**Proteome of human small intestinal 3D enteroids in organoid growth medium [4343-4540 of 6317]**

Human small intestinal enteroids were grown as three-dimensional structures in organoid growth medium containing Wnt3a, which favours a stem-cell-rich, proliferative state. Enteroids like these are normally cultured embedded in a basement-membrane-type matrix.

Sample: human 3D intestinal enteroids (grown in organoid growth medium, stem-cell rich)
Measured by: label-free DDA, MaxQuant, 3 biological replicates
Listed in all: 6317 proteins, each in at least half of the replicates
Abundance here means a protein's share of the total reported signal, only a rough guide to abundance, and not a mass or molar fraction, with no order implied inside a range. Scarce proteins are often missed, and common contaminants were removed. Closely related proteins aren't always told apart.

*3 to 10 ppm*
{"gene": "AFF4", "protein": "AF4/FMR2 family member 4"}
{"gene": "AKR1C2", "protein": "Aldo-keto reductase family 1 member C2"}
{"gene": "ALG12", "protein": "Dol-P-Man:Man(7)GlcNAc(2)-PP-Dol alpha-1,6-mannosyltransferase"}
{"gene": "ALOX5", "protein": "Polyunsaturated fatty acid 5-lipoxygenase"}
{"gene": "ARMCX3", "protein": "Armadillo repeat-containing X-linked protein 3"}
{"gene": "ATP11B", "protein": "Phospholipid-transporting ATPase IF"}
{"gene": "ATP13A2", "protein": "Polyamine-transporting ATPase 13A2"}
{"gene": "B3GNT2", "protein": "N-acetyllactosaminide beta-1,3-N-acetylglucosaminyltransferase 2"}
{"gene": "BAZ2A", "protein": "Bromodomain adjacent to zinc finger domain protein 2A"}
{"gene": "BCR", "protein": "Breakpoint cluster region protein"}
{"gene": "BNIP1", "protein": "Vesicle transport protein SEC20"}
{"gene": "BOD1L1", "protein": "Biorientation of chromosomes in cell division protein 1-like 1"}
{"gene": "BORCS6", "protein": "BLOC-1-related complex subunit 6"}
{"gene": "BSDC1", "protein": "BSD domain-containing protein 1"}
{"gene": "CASKIN2", "protein": "Caskin-2"}
{"gene": "CAV2", "protein": "Caveolin-2"}
{"gene": "CCDC50", "protein": "Coiled-coil domain-containing protein 50"}
{"gene": "CHAC2", "protein": "Glutathione-specific gamma-glutamylcyclotransferase 2"}
{"gene": "CHD8/CHD9", "protein": "Chromodomain-helicase-DNA-binding protein 8"}
{"gene": "CHMP4A", "protein": "Charged multivesicular body protein 4a"}
{"gene": "CIT", "protein": "Citron Rho-interacting kinase"}
{"gene": "CNOT10", "protein": "CCR4-NOT transcription complex subunit 10"}
{"gene": "COMMD1", "protein": "COMM domain-containing protein 1"}
{"gene": "COQ7", "protein": "NADPH-dependent 3-demethoxyubiquinone 3-hydroxylase, mitochondrial"}
{"gene": "CPSF4", "protein": "Cleavage and polyadenylation specificity factor subunit 4"}
{"gene": "CRELD1", "protein": "Protein disulfide isomerase CRELD1"}
{"gene": "CROCC", "protein": "Rootletin"}
{"gene": "CSNK1G3", "protein": "Casein kinase I isoform gamma-3"}
{"gene": "CTH", "protein": "Cystathionine gamma-lyase"}
{"gene": "CTNNAL1", "protein": "Alpha-catulin"}
{"gene": "CYSRT1", "protein": "Cysteine-rich tail protein 1"}
{"gene": "DAPK3", "protein": "Death-associated protein kinase 3"}
{"gene": "DENND2D", "protein": "DENN domain-containing protein 2D"}
{"gene": "DEPTOR", "protein": "DEP domain-containing mTOR-interacting protein"}
{"gene": "DFFB", "protein": "DNA fragmentation factor subunit beta"}
{"gene": "DNM1", "protein": "Dynamin-1"}
{"gene": "DNTTIP1", "protein": "Deoxynucleotidyltransferase terminal-interacting protein 1"}
{"gene": "DTX2", "protein": "Probable E3 ubiquitin-protein ligase DTX2"}
{"gene": "DTX3L", "protein": "E3 ubiquitin-protein ligase DTX3L"}
{"gene": "DVL2", "protein": "Segment polarity protein dishevelled homolog DVL-2"}
{"gene": "ECE1", "protein": "Endothelin-converting enzyme 1"}
{"gene": "EIF2AK4", "protein": "eIF-2-alpha kinase GCN2"}
{"gene": "EMC6", "protein": "ER membrane protein complex subunit 6"}
{"gene": "ENDOG", "protein": "Endonuclease G, mitochondrial"}
{"gene": "ERCC2", "protein": "General transcription and DNA repair factor IIH helicase subunit XPD"}
{"gene": "FAM114A2", "protein": "Protein FAM114A2"}
{"gene": "FBXL18", "protein": "F-box/LRR-repeat protein 18"}
{"gene": "FBXO21", "protein": "F-box only protein 21"}
{"gene": "FCGBP", "protein": "IgGFc-binding protein"}
{"gene": "FN3K", "protein": "Fructosamine-3-kinase"}
{"gene": "FYN", "protein": "Tyrosine-protein kinase Fyn"}
{"gene": "GBP1", "protein": "Guanylate-binding protein 1"}
{"gene": "GEMIN7", "protein": "Gem-associated protein 7"}
{"gene": "GGA2", "protein": "ADP-ribosylation factor-binding protein GGA2"}
{"gene": "GGT1/GGT2P/GGT3P", "protein": "Glutathione hydrolase 1 proenzyme"}
{"gene": "GNAI1", "protein": "Guanine nucleotide-binding protein G(i) subunit alpha-1"}
{"gene": "GON7", "protein": "EKC/KEOPS complex subunit GON7"}
{"gene": "GOSR2", "protein": "Golgi SNAP receptor complex member 2"}
{"gene": "GPAT4", "protein": "Glycerol-3-phosphate acyltransferase 4"}
{"gene": "GPR89A/GPR89B", "protein": "Golgi pH regulator A"}
{"gene": "GTF2H4", "protein": "General transcription factor IIH subunit 4"}
{"gene": "HELLS", "protein": "Lymphoid-specific helicase"}
{"gene": "INPP5K", "protein": "Inositol polyphosphate 5-phosphatase K"}
{"gene": "INTS2", "protein": "Integrator complex subunit 2"}
{"gene": "IPO8", "protein": "Importin-8"}
{"gene": "IRAK1", "protein": "Interleukin-1 receptor-associated kinase 1"}
{"gene": "ITPKA", "protein": "Inositol-trisphosphate 3-kinase A"}
{"gene": "KCTD14", "protein": "BTB/POZ domain-containing protein KCTD14"}
{"gene": "KDELR1/KDELR2", "protein": "ER lumen protein-retaining receptor 1"}
{"gene": "KDM2A", "protein": "Lysine-specific demethylase 2A"}
{"gene": "KHDRBS3", "protein": "KH domain-containing, RNA-binding, signal transduction-associated protein 3"}
{"gene": "KIF13A", "protein": "Kinesin-like protein KIF13A"}
{"gene": "KIF1B", "protein": "Kinesin-like protein KIF1B"}
{"gene": "KTI12", "protein": "Protein KTI12 homolog"}
{"gene": "L1CAM", "protein": "Neural cell adhesion molecule L1"}
{"gene": "LCMT1", "protein": "Leucine carboxyl methyltransferase 1"}
{"gene": "LPGAT1", "protein": "Acyl-CoA:lysophosphatidylglycerol acyltransferase 1"}
{"gene": "LRRC8A", "protein": "Volume-regulated anion channel subunit LRRC8A"}
{"gene": "LRWD1", "protein": "Leucine-rich repeat and WD repeat-containing protein 1"}
{"gene": "LYRM4", "protein": "LYR motif-containing protein 4"}
{"gene": "MAB21L4", "protein": "Protein mab-21-like 4"}
{"gene": "MAPK9/MAPK10", "protein": "Mitogen-activated protein kinase 9"}
{"gene": "MBLAC2", "protein": "Acyl-coenzyme A thioesterase MBLAC2"}
{"gene": "MCM3AP", "protein": "Germinal-center associated nuclear protein"}
{"gene": "MED18", "protein": "Mediator of RNA polymerase II transcription subunit 18"}
{"gene": "MEPCE", "protein": "7SK snRNA methylphosphate capping enzyme"}
{"gene": "MGAT2", "protein": "Alpha-1,6-mannosyl-glycoprotein 2-beta-N-acetylglucosaminyltransferase"}
{"gene": "MICALL1", "protein": "MICAL-like protein 1"}
{"gene": "MKKS", "protein": "Alternative protein MKKS"}
{"gene": "MLXIPL", "protein": "Carbohydrate-responsive element-binding protein"}
{"gene": "MPHOSPH6", "protein": "M-phase phosphoprotein 6"}
{"gene": "MPZL1", "protein": "Myelin protein zero-like protein 1"}
{"gene": "MTG2", "protein": "Mitochondrial ribosome-associated GTPase 2"}
{"gene": "MTHFR", "protein": "Methylenetetrahydrofolate reductase (NADPH)"}
{"gene": "NCAPH", "protein": "Condensin complex subunit 2"}
{"gene": "NCBP3", "protein": "Nuclear cap-binding protein subunit 3"}
{"gene": "NCK1", "protein": "SH2/SH3 adapter protein NCK1"}
{"gene": "NCK2", "protein": "Cytoplasmic protein NCK2"}
{"gene": "NCOA5", "protein": "Nuclear receptor coactivator 5"}
{"gene": "NDRG2", "protein": "Protein NDRG2"}
{"gene": "NELFE", "protein": "Negative elongation factor E"}
{"gene": "NFATC2", "protein": "Nuclear factor of activated T-cells, cytoplasmic 2"}
{"gene": "NFIC", "protein": "Nuclear factor 1 C-type"}
{"gene": "NIPA1", "protein": "Magnesium transporter NIPA1"}
{"gene": "NR2C2AP", "protein": "Nuclear receptor 2C2-associated protein"}
{"gene": "NR2F6", "protein": "Nuclear receptor subfamily 2 group F member 6"}
{"gene": "NRF1", "protein": "Nuclear respiratory factor 1"}
{"gene": "NUDCD3", "protein": "NudC domain-containing protein 3"}
{"gene": "OSGEPL1", "protein": "tRNA N6-adenosine threonylcarbamoyltransferase, mitochondrial"}
{"gene": "OTUD6B", "protein": "Deubiquitinase OTUD6B"}
{"gene": "P4HTM", "protein": "Transmembrane prolyl 4-hydroxylase"}
{"gene": "PARL", "protein": "Presenilin-associated rhomboid-like protein, mitochondrial"}
{"gene": "PARP9", "protein": "Protein mono-ADP-ribosyltransferase PARP9"}
{"gene": "PAWR", "protein": "PRKC apoptosis WT1 regulator protein"}
{"gene": "PAXX", "protein": "Protein PAXX"}
{"gene": "PCM1", "protein": "Pericentriolar material 1 protein"}
{"gene": "PCNX3", "protein": "Pecanex-like protein 3"}
{"gene": "PDSS2", "protein": "All trans-polyprenyl-diphosphate synthase PDSS2"}
{"gene": "PEX5", "protein": "Peroxisomal targeting signal 1 receptor"}
{"gene": "PIH1D1", "protein": "PIH1 domain-containing protein 1"}
{"gene": "PIK3C2B", "protein": "Phosphatidylinositol 4-phosphate 3-kinase C2 domain-containing subunit beta"}
{"gene": "PITPNM1", "protein": "Membrane-associated phosphatidylinositol transfer protein 1"}
{"gene": "PLD3", "protein": "5'-3' exonuclease PLD3"}
{"gene": "PLXNB1", "protein": "Plexin-B1"}
{"gene": "POGLUT1", "protein": "Protein O-glucosyltransferase 1"}
{"gene": "POLRMT", "protein": "DNA-directed RNA polymerase, mitochondrial"}
{"gene": "POP4", "protein": "Ribonuclease P protein subunit p29"}
{"gene": "PPHLN1", "protein": "Periphilin-1"}
{"gene": "PRORP", "protein": "Mitochondrial ribonuclease P catalytic subunit"}
{"gene": "PSMG3", "protein": "Proteasome assembly chaperone 3"}
{"gene": "PTDSS2", "protein": "Phosphatidylserine synthase 2"}
{"gene": "PTPRJ", "protein": "Receptor-type tyrosine-protein phosphatase eta"}
{"gene": "PUM2", "protein": "Pumilio homolog 2"}
{"gene": "RACGAP1", "protein": "Rac GTPase-activating protein 1"}
{"gene": "RAMACL/RAMAC", "protein": "RNA guanine-N7 methyltransferase-activating subunit-like protein"}
{"gene": "RAPGEFL1", "protein": "Rap guanine nucleotide exchange factor-like 1"}
{"gene": "RBBP6", "protein": "E3 ubiquitin-protein ligase RBBP6"}
{"gene": "RNF185", "protein": "E3 ubiquitin-protein ligase RNF185"}
{"gene": "RPRD1A", "protein": "Regulation of nuclear pre-mRNA domain-containing protein 1A"}
{"gene": "RREB1", "protein": "Ras-responsive element-binding protein 1"}
{"gene": "RRP7A", "protein": "Ribosomal RNA-processing protein 7 homolog A"}
{"gene": "RSPRY1", "protein": "RING finger and SPRY domain-containing protein 1"}
{"gene": "RUSF1", "protein": "RUS family member 1"}
{"gene": "SAV1", "protein": "Protein salvador homolog 1"}
{"gene": "SCAF1", "protein": "Splicing factor, arginine/serine-rich 19"}
{"gene": "SCAF11", "protein": "Protein SCAF11"}
{"gene": "SCOC", "protein": "Short coiled-coil protein"}
{"gene": "SELENOW", "protein": "Selenoprotein W"}
{"gene": "SEMA4G", "protein": "Semaphorin-4G"}
{"gene": "SH3BP4", "protein": "SH3 domain-binding protein 4"}
{"gene": "SH3PXD2B", "protein": "SH3 and PX domain-containing protein 2B"}
{"gene": "SHC1", "protein": "SHC-transforming protein 1"}
{"gene": "SLC17A5", "protein": "Sialin"}
{"gene": "SLC1A1", "protein": "Excitatory amino acid transporter 3"}
{"gene": "SLC30A9", "protein": "Proton-coupled zinc antiporter SLC30A9, mitochondrial"}
{"gene": "SLC31A1", "protein": "High affinity copper uptake protein 1"}
{"gene": "SMAD2", "protein": "Mothers against decapentaplegic homolog 2"}
{"gene": "SNF8", "protein": "Vacuolar-sorting protein SNF8"}
{"gene": "SNX25", "protein": "Sorting nexin 25"}
{"gene": "SOD3", "protein": "Extracellular superoxide dismutase [Cu-Zn]"}
{"gene": "SPATA20", "protein": "Spermatogenesis-associated protein 20"}
{"gene": "STAP2", "protein": "Signal-transducing adaptor protein 2"}
{"gene": "STX10", "protein": "Syntaxin-10"}
{"gene": "STX17", "protein": "Syntaxin-17"}
{"gene": "TAPBPL", "protein": "Tapasin-related protein"}
{"gene": "TARBP1", "protein": "tRNA (guanosine(18)-2'-O)-methyltransferase TARBP1"}
{"gene": "TBC1D24", "protein": "TBC1 domain family member 24"}
{"gene": "TEAD1", "protein": "Transcriptional enhancer factor TEF-1"}
{"gene": "TERF2IP", "protein": "Telomeric repeat-binding factor 2-interacting protein 1"}
{"gene": "TIMM21", "protein": "Mitochondrial import inner membrane translocase subunit Tim21"}
{"gene": "TIMM23/TIMM23B", "protein": "Mitochondrial import inner membrane translocase subunit Tim23"}
{"gene": "TIMM29", "protein": "Mitochondrial import inner membrane translocase subunit Tim29"}
{"gene": "TK1", "protein": "Thymidine kinase, cytosolic"}
{"gene": "TMEM161A", "protein": "Transmembrane protein 161A"}
{"gene": "TMEM45B", "protein": "Transmembrane protein 45B"}
{"gene": "TMEM9", "protein": "Proton-transporting V-type ATPase complex assembly regulator TMEM9"}
{"gene": "TMEM9B", "protein": "Transmembrane protein 9B"}
{"gene": "TNFAIP8", "protein": "Tumor necrosis factor alpha-induced protein 8"}
{"gene": "TNFRSF10C", "protein": "Tumor necrosis factor receptor superfamily member 10C"}
{"gene": "TPBG", "protein": "Trophoblast glycoprotein"}
{"gene": "TPX2", "protein": "Targeting protein for Xklp2"}
{"gene": "TRMT11", "protein": "tRNA (guanine(10)-N(2))-methyltransferase TRMT11"}
{"gene": "TRMT61A", "protein": "tRNA (adenine(58)-N(1))-methyltransferase catalytic subunit TRMT61A"}
{"gene": "TSPAN14", "protein": "Tetraspanin-14"}
{"gene": "UBE2D1", "protein": "Ubiquitin-conjugating enzyme E2 D1"}
{"gene": "UBE2H", "protein": "Ubiquitin-conjugating enzyme E2 H"}
{"gene": "UBE2R2", "protein": "Ubiquitin-conjugating enzyme E2 R2"}
{"gene": "UCHL1", "protein": "Ubiquitin carboxyl-terminal hydrolase isozyme L1"}
{"gene": "UNG", "protein": "Uracil-DNA glycosylase"}
{"gene": "UQCR11", "protein": "Cytochrome b-c1 complex subunit 10"}
{"gene": "URI1", "protein": "Unconventional prefoldin RPB5 interactor 1"}
{"gene": "VAMP7", "protein": "Vesicle-associated membrane protein 7"}
{"gene": "VTI1A", "protein": "Vesicle transport through interaction with t-SNAREs homolog 1A"}
{"gene": "WDR6", "protein": "tRNA (34-2'-O)-methyltransferase regulator WDR6"}
{"gene": "WDR7", "protein": "WD repeat-containing protein 7"}
{"gene": "YIPF4", "protein": "Protein YIPF4"}
{"gene": "ZC3HC1", "protein": "Zinc finger C3HC-type protein 1"}
{"gene": "ZDHHC5", "protein": "Palmitoyltransferase ZDHHC5"}